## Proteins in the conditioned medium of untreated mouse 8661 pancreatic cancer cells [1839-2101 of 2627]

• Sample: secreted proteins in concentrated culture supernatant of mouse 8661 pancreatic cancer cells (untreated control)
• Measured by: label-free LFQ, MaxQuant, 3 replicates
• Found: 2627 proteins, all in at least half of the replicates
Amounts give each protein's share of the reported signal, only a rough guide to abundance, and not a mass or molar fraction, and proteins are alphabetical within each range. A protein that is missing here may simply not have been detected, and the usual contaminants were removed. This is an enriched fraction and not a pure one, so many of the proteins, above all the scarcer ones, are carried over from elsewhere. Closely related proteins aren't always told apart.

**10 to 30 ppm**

| Gene | Protein id | Protein | Annotated in |
| --- | --- | --- | --- |
| Agfg1 | Q8K2K6 | Arf-GAP domain and FG repeat-containing protein 1 | nucleus and cytoplasmic vesicle |
| Bag5 | Q8CI32 | BAG family molecular chaperone regulator 5 |  |
| Cdh9 | P70407 | Cadherin-9 | cell membrane |
| Cdk4 | P30285 | Cyclin-dependent kinase 4 | cytoplasm and nucleus |
| Ctps2 | P70303 | CTP synthase 2 |  |
| Ddx21 | Q9JIK5 | Nucleolar RNA helicase 2 | nucleus and nucleolus |
| Dnmt1 | P13864 | DNA (cytosine-5)-methyltransferase 1 | nucleus and cytoplasm |
| Dpp9 | Q8BVG4 | Dipeptidyl peptidase 9 | cytoplasm and cytosol |
| Dync1li1 | Q8R1Q8 | Cytoplasmic dynein 1 light intermediate chain 1 | cytoplasm and chromosome |
| Gnb2 | P62880 | Guanine nucleotide-binding protein G(I)/G(S)/G(T) subunit beta-2 | cytoplasm and perinuclear region |
| Hdhd2 | Q3UGR5 | Haloacid dehalogenase-like hydrolase domain-containing protein 2 |  |
| Inafm2 | A0A1L1STD6 | InaF motif containing 2 |  |
| Ints6 | Q6PCM2 | Integrator complex subunit 6 | nucleus and chromosome |
| Mgat4a | Q812G0 | Alpha-1,3-mannosyl-glycoprotein 4-beta-N-acetylglucosaminyltransferase A | Golgi and secreted |
| Ngf | P01139 | Beta-nerve growth factor | secreted and endosome lumen |
| Pggt1b | Q8BUY9 | Geranylgeranyl transferase type-1 subunit beta |  |
| Rock1 | P70335 | Rho-associated protein kinase 1 | cytoplasm and cytoskeleton |
| Slc44a1 | Q6X893 | Choline transporter-like protein 1 | cell membrane and mitochondrion |
| Sucla2 | Q9Z2I9 | Succinate--CoA ligase [ADP-forming] subunit beta, mitochondrial | mitochondrion |
| Tgoln1/Tgoln2 | Q62313 | Trans-Golgi network integral membrane protein 1 | cell membrane and Golgi |
| Tm4sf4 | Q91XD3 | Transmembrane 4 L6 family member 4 | membrane |

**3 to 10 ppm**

| Gene | Accession | Description | Annotated in |
| --- | --- | --- | --- |
| Aamdc | Q8R0P4 | Mth938 domain-containing protein | cytoplasm |
| Actr10 | Q9QZB7 | Actin-related protein 10 | cytoplasm and cytoskeleton |
| Acyp1 | P56376 | Acylphosphatase-1 |  |
| Adamtsl3 | G3UXC7 | ADAMTS-like 3 |  |
| Adgre5 | Q9Z0M6 | Adhesion G protein-coupled receptor E5 | cell membrane and secreted |
| Adss1 | P28650 | Adenylosuccinate synthetase isozyme 1 | cytoplasm and membrane |
| Agap1 | Q8BXK8 | Arf-GAP with GTPase, ANK repeat and PH domain-containing protein 1 | cytoplasm |
| Ak3 | Q9WTP7 | GTP:AMP phosphotransferase AK3, mitochondrial | mitochondrion |
| Aldh16a1 | Q571I9 | Aldehyde dehydrogenase family 16 member A1 |  |
| Ampd2 | Q9DBT5 | AMP deaminase 2 |  |
| Anxa13 | Q99JG3 | Annexin A13 | apical cell membrane and cell membrane |
| Anxa7 | Q07076 | Annexin A7 |  |
| Ap1m1 | P35585 | AP-1 complex subunit mu-1 | Golgi and cytoplasmic vesicle |
| Apcs | P12246 | Serum amyloid P-component | secreted |
| Aqr | Q8CFQ3 | RNA helicase aquarius | nucleus and nucleoplasm |
| Ash2l | Q91X20 | Set1/Ash2 histone methyltransferase complex subunit ASH2 | nucleus |
| Aspa | Q8R3P0 | Aspartoacylase | cytoplasm and nucleus |
| Atg3 | Q9CPX6 | Ubiquitin-like-conjugating enzyme ATG3 | cytoplasm |
| Atp6v1f | Q9D1K2 | V-type proton ATPase subunit F | cytoplasmic vesicle and secretory vesicle |
| Atp6v1g1 | Q9CR51 | V-type proton ATPase subunit G 1 | apical cell membrane |
| Bdnf | P21237 | Neurotrophic factor BDNF precursor form | secreted |
| Bid | P70444 | BH3-interacting domain death agonist | cytoplasm and mitochondrion |
| Bin1 | O08539 | Myc box-dependent-interacting protein 1 | nucleus and cytoplasm |
| Bpnt2 | Q80V26 | Golgi-resident adenosine 3',5'-bisphosphate 3'-phosphatase | Golgi |
| Bri3bp | Q8BXV2 | BRI3-binding protein | mitochondrion |
| Bzw2 | Q91VK1 | eIF5-mimic protein 1 | cytoplasm |
| Ca8 | P28651 | Carbonic anhydrase-related protein |  |
| Capn1 | O35350 | Calpain-1 catalytic subunit | cytoplasm and cell membrane |
| Cask | O70589 | Peripheral plasma membrane protein CASK | nucleus and cytoplasm |
| Ccdc22 | Q9JIG7 | Coiled-coil domain-containing protein 22 | endosome and cytoplasm |
| Cdcp1 | Q5U462 | CUB domain-containing protein 1 | cell membrane |
| Cert1 | Q9EQG9 | Ceramide transfer protein | cytoplasm and Golgi |
| Cog2 | Q921L5 | Conserved oligomeric Golgi complex subunit 2 | Golgi |
| Col12a1 | Q60847 | Collagen alpha-1(XII) chain | secreted and extracellular space |
| Col4a2 | P08122 | Collagen alpha-2(IV) chain | secreted and extracellular space |
| Col6a2 | Q02788 | Collagen alpha-2(VI) chain | secreted and extracellular space |
| Commd3 | Q63829 | COMM domain-containing protein 3 | cytoplasm and nucleus |
| Comt | O88587 | Catechol O-methyltransferase | cytoplasm and cell membrane |
| Cops6 | O88545 | COP9 signalosome complex subunit 6 | cytoplasm and nucleus |
| Cops7a | Q9CZ04 | COP9 signalosome complex subunit 7a | cytoplasm and nucleus |
| Cox6b1 | P56391 | Cytochrome c oxidase subunit 6B1 | mitochondrion |
| Cpsf3 | Q9QXK7 | Cleavage and polyadenylation specificity factor subunit 3 | nucleus |
| Cpsf7 | Q8BTV2 | Cleavage and polyadenylation specificity factor subunit 7 | nucleus and cytoplasm |
| Cryl1 | Q99KP3 | Lambda-crystallin homolog | cytoplasm |
| Cryzl1 | Q921W4 | Quinone oxidoreductase-like protein 1 | early endosome |
| Csnk2b | P67871 | Casein kinase II subunit beta | nucleus |
| Cstf1 | Q99LC2 | Cleavage stimulation factor subunit 1 | nucleus |
| Ctr9 | Q62018 | RNA polymerase-associated protein CTR9 homolog | nucleus |
| Cul4a | Q3TCH7 | Cullin-4A |  |
| Cxcl10 | P17515 | C-X-C motif chemokine 10 | secreted |
| Dcun1d1 | Q9QZ73 | DCN1-like protein 1 | nucleus and cytoplasm |
| Ddx46 | Q569Z5 | Probable ATP-dependent RNA helicase DDX46 | nucleus and cajal body |
| Decr1 | Q9CQ62 | 2,4-dienoyl-CoA reductase [(3E)-enoyl-CoA-producing], mitochondrial | mitochondrion |
| Diaph1 | O08808 | Protein diaphanous homolog 1 | cell membrane and cell projection |
| Dis3 | Q9CSH3 | Exosome complex exonuclease RRP44 | cytoplasm and nucleus |
| Dnph1 | Q80VJ3 | 5-hydroxymethyl-dUMP N-hydrolase | cytoplasm and nucleus |
| Dock7 | Q8R1A4 | Dedicator of cytokinesis protein 7 | cell projection and axon |
| Ech1 | O35459 | Delta(3,5)-Delta(2,4)-dienoyl-CoA isomerase, mitochondrial | mitochondrion and peroxisome |
| Ecpas | Q6PDI5 | Proteasome adapter and scaffold protein ECM29 | endoplasmic reticulum and endosome |
| Edf1 | Q9JMG1 | Endothelial differentiation-related factor 1 | cytoplasm and nucleus |
| Efl1 | Q8C0D5 | Elongation factor-like GTPase 1 |  |
| Elp1 | Q7TT37 | Elongator complex protein 1 | cytoplasm and nucleus |
| Enpp2 | Q9R1E6 | Autotaxin | secreted |
| Enpp5 | Q9EQG7 | Ectonucleotide pyrophosphatase/phosphodiesterase family member 5 | secreted and membrane |
| Epha7 | Q61772 | Ephrin type-A receptor 7 | cell membrane |
| Ephb2 | P54763 | Ephrin type-B receptor 2 | cell membrane and cell projection |
| Eps15l1 | Q60902 | Epidermal growth factor receptor substrate 15-like 1 | cell membrane and nucleus |
| Ewsr1 | Q61545 | RNA-binding protein EWS | nucleus and cytoplasm |
| Exoc2 | Q9D4H1 | Exocyst complex component 2 | midbody and midbody ring |
| Exosc4 | Q921I9 | Exosome complex component RRP41 | cytoplasm and nucleus |
| Exosc7 | Q9D0M0 | Exosome complex exonuclease RRP42 | nucleus and nucleolus |
| Fbn1 | Q61554 | Fibrillin-1 | secreted and extracellular space |
| Fbp2 | P70695 | Fructose-1,6-bisphosphatase isozyme 2 | cell junction and cytoplasm |
| Fbxo22 | Q78JE5 | F-box only protein 22 | cytoplasm and myofibril |
| Fmr1 | P35922 | Fragile X messenger ribonucleoprotein 1 | cytoplasm and cytoplasmic ribonucleoprotein granule |
| Fstl4 | Q5STE3 | Follistatin-related protein 4 | secreted |
| Gale | Q8R059 | UDP-glucose 4-epimerase |  |
| Galk2 | Q68FH4 | N-acetylgalactosamine kinase |  |
| Galnt12 | Q8BGT9 | Polypeptide N-acetylgalactosaminyltransferase 12 | Golgi |
| Gcat | O88986 | 2-amino-3-ketobutyrate coenzyme A ligase, mitochondrial | mitochondrion and nucleus |
| Glrx | Q9QUH0 | Glutaredoxin-1 | cytoplasm |
| Gnptab | Q69ZN6 | N-acetylglucosamine-1-phosphotransferase subunits alpha/beta | Golgi |
| Gorasp2 | Q99JX3 | Golgi reassembly-stacking protein 2 | Golgi and endoplasmic reticulum |
| Gstm2 | P15626 | Glutathione S-transferase Mu 2 | cytoplasm |
| Gys1 | Q9Z1E4 | Glycogen [starch] synthase, muscle |  |
| Hibch | Q8QZS1 | 3-hydroxyisobutyryl-CoA hydrolase, mitochondrial | mitochondrion |
| Hs1bp3 | Q3TC93 | HCLS1-binding protein 3 |  |
| Hsd17b4 | P51660 | Peroxisomal multifunctional enzyme type 2 | peroxisome |
| Huwe1 | Q7TMY8 | E3 ubiquitin-protein ligase HUWE1 | cytoplasm and nucleus |
| Iars2 | Q8BIJ6 | Isoleucine--tRNA ligase, mitochondrial | mitochondrion |
| Igdcc4 | Q9EQS9 | Immunoglobulin superfamily DCC subclass member 4 | cell membrane |
| Il34 | Q8R1R4 | Interleukin-34 | secreted |
| Inhba | Q04998 | Inhibin beta A chain | secreted |
| Inpp1 | P49442 | Inositol polyphosphate 1-phosphatase |  |
| Kat7 | Q5SVQ0 | Histone acetyltransferase KAT7 | nucleus and chromosome |
| Kdm1a | Q6ZQ88 | Lysine-specific histone demethylase 1A | nucleus and chromosome |
| Kdm2a | P59997 | Lysine-specific demethylase 2A | nucleus and nucleoplasm |
| Klhl22 | Q99JN2 | Kelch-like protein 22 | cytoplasm and cytosol |
| Ldhb | P16125 | L-lactate dehydrogenase B chain | cytoplasm and mitochondrion |
| Leo1 | Q5XJE5 | RNA polymerase-associated protein LEO1 | nucleus |
| Lin7c/Lin7a | O88952 | Protein lin-7 homolog C | cell membrane and basolateral cell membrane |
| Lipg | Q9WVG5 | Endothelial lipase | secreted |
| Lmnb2 | P21619 | Lamin-B2 | nucleus |
| Lrp1b | Q9JI18 | Low-density lipoprotein receptor-related protein 1B | membrane |
| Luc7l | Q9CYI4 | Putative RNA-binding protein Luc7-like 1 |  |
| Mat2b | Q99LB6 | Methionine adenosyltransferase 2 subunit beta |  |
| Mcts1/Mcts2 | Q9DB27 | Malignant T-cell-amplified sequence 1 | cytoplasm |
| Mertk | Q60805 | Tyrosine-protein kinase Mer | cell membrane |
| Metap1 | Q8BP48 | Methionine aminopeptidase 1 | cytoplasm |
| Metap2 | O08663 | Methionine aminopeptidase 2 | cytoplasm |
| Metrn | Q8C1Q4 | Meteorin | secreted |
| Mettl26 | Q9DCS2 | Methyltransferase-like 26 |  |
| Mindy1 | Q76LS9 | Ubiquitin carboxyl-terminal hydrolase MINDY-1 |  |
| Mlec | Q6ZQI3 | Malectin | endoplasmic reticulum |
| Mob1a/Mob1b | Q921Y0 | MOB kinase activator 1A |  |
| Mrto4 | Q9D0I8 | mRNA turnover protein 4 homolog | nucleus and nucleolus |
| Msto1 | Q2YDW2 | Protein misato homolog 1 | mitochondrion and cytoplasm |
| Mthfd1l | Q3V3R1 | Monofunctional C1-tetrahydrofolate synthase, mitochondrial | mitochondrion |
| Mtor | Q9JLN9 | Serine/threonine-protein kinase mTOR | lysosome and endoplasmic reticulum |
| Mvd | Q99JF5 | Diphosphomevalonate decarboxylase | cytoplasm |
| Mycbp | Q9EQS3 | c-Myc-binding protein | cytoplasm and nucleus |
| Myh14 | Q6URW6 | Myosin-14 |  |
| Naa25 | Q8BWZ3 | N-alpha-acetyltransferase 25, NatB auxiliary subunit | cytoplasm |
| Napa | Q9DB05 | Alpha-soluble NSF attachment protein | cell membrane |
| Necap2 | Q9D1J1 | Adaptin ear-binding coat-associated protein 2 | cytoplasmic vesicle and clathrin-coated vesicle membrane |
| Nectin1 | Q9JKF6 | Nectin-1 | cell membrane and cell junction |
| Nedd8 | P29595 | Ubiquitin-like protein NEDD8 | nucleus |
| Nhlrc2 | Q8BZW8 | NHL repeat-containing protein 2 | cytoplasm and cytosol |
| Nln | Q91YP2 | Neurolysin, mitochondrial | mitochondrion and cytoplasm |
| Nomo1 | Q6GQT9 | BOS complex subunit NOMO1 | endoplasmic reticulum |
| Nop2 | Q922K7 | 28S rRNA (cytosine-C(5))-methyltransferase | nucleus and nucleolus |
| Npdc1 | Q64322 | Neural proliferation differentiation and control protein 1 | membrane |
| Nploc4 | P60670 | Nuclear protein localization protein 4 homolog | cytoplasm and cytosol |
| Nrg1 | Q6DR98 | Pro-neuregulin-1, membrane-bound isoform | cell membrane and secreted |
| Nt5c3a | Q9D020 | Cytosolic 5'-nucleotidase 3A | cytoplasm |
| Nudcd1 | Q6PIP5 | NudC domain-containing protein 1 | cytoplasm and nucleus |
| Nudt2 | P56380 | Bis(5'-nucleosyl)-tetraphosphatase [asymmetrical] |  |
| Nup37 | Q9CWU9 | Nucleoporin Nup37 | chromosome and centromere |
| Obscn | A2AAJ9 | Obscurin | cytoplasm and myofibril |
| Ogdh | Q60597 | 2-oxoglutarate dehydrogenase complex component E1 | mitochondrion and nucleus |
| Opa1 | P58281 | Dynamin-like GTPase OPA1, mitochondrial | mitochondrion |
| Osbp | Q3B7Z2 | Oxysterol-binding protein 1 | cytoplasm and cytosol |
| Paf1 | Q8K2T8 | RNA polymerase II-associated factor 1 homolog | nucleus |
| Paip1 | Q8VE62 | Polyadenylate-binding protein-interacting protein 1 | cytoplasm |
| Pak1 | O88643 | Serine/threonine-protein kinase PAK 1 | cytoplasm and cell junction |
| Pcdhb17 | Q91VD8 | Protocadherin beta 17 |  |
| Pck2 | Q8BH04 | Phosphoenolpyruvate carboxykinase [GTP], mitochondrial | mitochondrion |
| Pdcd10 | Q8VE70 | Programmed cell death protein 10 | cytoplasm and Golgi |
| Pdcl3 | Q8BVF2 | Phosducin-like protein 3 | cytoplasm and perinuclear region |
| Pdgfa | P20033 | Platelet-derived growth factor subunit A | secreted |
| Pdhb | Q9D051 | Pyruvate dehydrogenase E1 component subunit beta, mitochondrial | mitochondrion |
| Pfdn5 | Q9WU28 | Prefoldin subunit 5 | nucleus |
| Pin4 | Q9CWW6 | Peptidyl-prolyl cis-trans isomerase NIMA-interacting 4 | nucleus and nucleolus |
| Plcg1 | Q62077 | 1-phosphatidylinositol 4,5-bisphosphate phosphodiesterase gamma-1 | cell projection and lamellipodium |
| Pltp | P55065 | Phospholipid transfer protein | secreted and nucleus |
| Plxna1 | P70206 | Plexin-A1 | cell membrane |
| Pnkp | Q9JLV6 | Bifunctional polynucleotide phosphatase/kinase | nucleus |
| Pon2 | Q62086 | Serum paraoxonase/arylesterase 2 | membrane |
| Ppm1a | P49443 | Protein phosphatase 1A | nucleus and cytoplasm |
| Ppme1 | Q8BVQ5 | Protein phosphatase methylesterase 1 |  |
| Ppp1r18 | Q8BQ30 | Phostensin | cytoplasm and cytoskeleton |
| Ppp3ca | P63328 | Protein phosphatase 3 catalytic subunit alpha | cytoplasm and cell membrane |
| Ppp3r1 | Q63810 | Calcineurin subunit B type 1 | cytoplasm and cytosol |
| Ppp6c | Q9CQR6 | Serine/threonine-protein phosphatase 6 catalytic subunit | mitochondrion and cytoplasm |
| Psmd9 | Q9CR00 | 26S proteasome non-ATPase regulatory subunit 9 |  |
| Pspc1 | Q8R326 | Paraspeckle component 1 | nucleus and nucleolus |
| Pts | Q9R1Z7 | 6-pyruvoyl tetrahydrobiopterin synthase |  |
| Q3UST5 | Q3UST5 | UPF0764 protein C16orf89 homolog | secreted |
| Rab10 | P61027 | Ras-related protein Rab-10 | cytoplasmic vesicle membrane and Golgi |
| Rabif | Q91X96 | Guanine nucleotide exchange factor MSS4 |  |
| Rad21 | Q61550 | Double-strand-break repair protein rad21 homolog | nucleus and chromosome |
| Rap1gds1 | E9Q912 | Rap1 GTPase-GDP dissociation stimulator 1 | cytoplasm and cytosol |
| Rbm25 | B2RY56 | RNA-binding protein 25 | nucleus and cytoplasm |
| Rexo2 | Q9D8S4 | Oligoribonuclease, mitochondrial | mitochondrion and cytoplasm |
| Rnf214 | Q8BFU3 | RING finger protein 214 |  |
| Robo1 | O89026 | Roundabout homolog 1 | cell membrane and cell projection |
| Rpl37a | P61514 | Large ribosomal subunit protein eL43 | cytoplasm |
| Rpn1 | Q91YQ5 | Dolichyl-diphosphooligosaccharide--protein glycosyltransferase subunit 1 | endoplasmic reticulum |
| Rps6ka1 | P18653 | Ribosomal protein S6 kinase alpha-1 | nucleus and cytoplasm |
| Rras2 | P62071 | Ras-related protein R-Ras2 | cell membrane and Golgi |
| Rwdd1 | Q9CQK7 | RWD domain-containing protein 1 |  |
| Sarg | Q8BI29 | Specifically androgen-regulated gene protein | cytoplasm |
| Scamp3 | O35609 | Secretory carrier-associated membrane protein 3 | membrane |
| Scly | Q9JLI6 | Selenocysteine lyase | cytoplasm and cytosol |
| Sdf2l1 | Q9ESP1 | Stromal cell-derived factor 2-like protein 1 | endoplasmic reticulum |
| Sema4a | Q62178 | Semaphorin-4A | cell membrane |
| Sema7a | Q9QUR8 | Semaphorin-7A | cell membrane |
| Serf2/Serf1 | P84102 | Small EDRK-rich factor 2 |  |
| Serpine1 | P22777 | Plasminogen activator inhibitor 1 | secreted |
| Sf3b6 | P59708 | Splicing factor 3B subunit 6 | nucleus |
| Shisa4 | Q8CA71 | Protein shisa-4 | membrane |
| Shtn1 | Q8K2Q9 | Shootin-1 | perikaryon and cell projection |
| Skt | A2AQ25 | Sickle tail protein | cytoplasm and cytoskeleton |
| Smarca4 | Q3TKT4 | SWI/SNF-related matrix-associated actin-dependent regulator of chromatin subfamily A member 4 | nucleus |
| Smarcd2 | Q99JR8 | SWI/SNF-related matrix-associated actin-dependent regulator of chromatin subfamily D member 2 | nucleus |
| Smu1 | Q3UKJ7 | WD40 repeat-containing protein SMU1 | cytoplasm and nucleus |
| Snrpc | Q62241 | U1 small nuclear ribonucleoprotein C | nucleus |
| Snrpg | P62309 | Small nuclear ribonucleoprotein G | cytoplasm and cytosol |
| Snx3 | O70492 | Sorting nexin-3 | early endosome and cytoplasmic vesicle |
| Snx9 | Q91VH2 | Sorting nexin-9 | cytoplasmic vesicle membrane and cell membrane |
| Srgap2 | Q91Z67 | SLIT-ROBO Rho GTPase-activating protein 2 | cell membrane and cell projection |
| Srp9 | P49962 | Signal recognition particle 9 kDa protein | cytoplasm |
| St14 | P56677 | Suppressor of tumorigenicity 14 protein homolog | membrane |
| Stub1 | Q9WUD1 | E3 ubiquitin-protein ligase CHIP | cytoplasm and nucleus |
| Suclg2 | Q9Z2I8 | Succinate--CoA ligase [GDP-forming] subunit beta, mitochondrial | mitochondrion |
| Supt6h | Q62383 | Transcription elongation factor SPT6 | nucleus |
| Szrd1 | Q6NXN1 | SUZ RNA-binding domain-containing |  |
| Tab1 | Q8CF89 | TGF-beta-activated kinase 1 and MAP3K7-binding protein 1 | cytoplasm and cytosol |
| Taf15 | Q8BQ46 | TAF15 RNA polymerase II, TATA box binding protein (TBP)-associated factor |  |
| Tagln3 | Q9R1Q8 | Transgelin-3 |  |
| Tax1bp3 | Q9DBG9 | Tax1-binding protein 3 | cytoplasm and nucleus |
| Tbcb | Q9D1E6 | Tubulin-folding cofactor B | cytoplasm and cytoskeleton |
| Thbs4 | Q9Z1T2 | Thrombospondin-4 | endoplasmic reticulum and sarcoplasmic reticulum |
| Thoc7 | Q7TMY4 | THO complex subunit 7 homolog | cytoplasm and nucleus |
| Tnfrsf10b | Q9QZM4 | Tumor necrosis factor receptor superfamily member 10B | membrane |
| Tnpo3 | Q6P2B1 | Transportin-3 | nucleus and cytoplasm |
| Tnxb | E9Q2T3 | Tenascin XB |  |
| Top1 | Q04750 | DNA topoisomerase 1 | nucleus and nucleolus |
| Tp53bp1 | P70399 | TP53-binding protein 1 | nucleus and chromosome |
| Tpst1 | O70281 | Protein-tyrosine sulfotransferase 1 | Golgi |
| Trip10 | Q8CJ53 | Cdc42-interacting protein 4 | cytoplasm and cytoskeleton |
| Trir | Q9D735 | Telomerase RNA component interacting RNase |  |
| Twf2 | Q9Z0P5 | Twinfilin-2 | cytoplasm and cytoskeleton |
| Txn2 | P97493 | Thioredoxin, mitochondrial | mitochondrion |
| Tyro3 | P55144 | Tyrosine-protein kinase receptor TYRO3 | cell membrane |
| U2surp | Q6NV83 | U2 snRNP-associated SURP motif-containing protein | nucleus |
| Ube2g1 | P62254 | Ubiquitin-conjugating enzyme E2 G1 |  |
| Ube2m | P61082 | NEDD8-conjugating enzyme Ubc12 |  |
| Ubqln1 | Q8R317 | Ubiquilin-1 | nucleus and cytoplasm |
| Uchl1 | Q9R0P9 | Ubiquitin carboxyl-terminal hydrolase isozyme L1 | cytoplasm and endoplasmic reticulum |
| Uso1 | Q9Z1Z0 | General vesicular transport factor p115 | cytoplasm and cytosol |
| Usp10 | P52479 | Ubiquitin carboxyl-terminal hydrolase 10 | cytoplasm and nucleus |
| Usp24 | B1AY13 | Ubiquitin carboxyl-terminal hydrolase 24 |  |
| Usp47 | Q8BY87 | Ubiquitin carboxyl-terminal hydrolase 47 | cytoplasm |
| Vps4b | P46467 | Vacuolar protein sorting-associated protein 4B | late endosome membrane |
| Vrk1 | Q80X41 | Serine/threonine-protein kinase VRK1 | nucleus and cytoplasm |
| Washc2 | Q6PGL7 | WASH complex subunit 2 | early endosome membrane and cell membrane |
| Wdr26 | Q8C6G8 | WD repeat-containing protein 26 | cytoplasm and nucleus |
| Ythdf2 | Q91YT7 | YTH domain-containing family protein 2 | cytoplasm and cytosol |
| Ythdf3 | Q8BYK6 | YTH domain-containing family protein 3 | cytoplasm and cytosol |
| Zbtb8os | Q505B7 | Protein archease |  |
| Zpr1 | Q62384 | Zinc finger protein ZPR1 | nucleus and cytoplasm |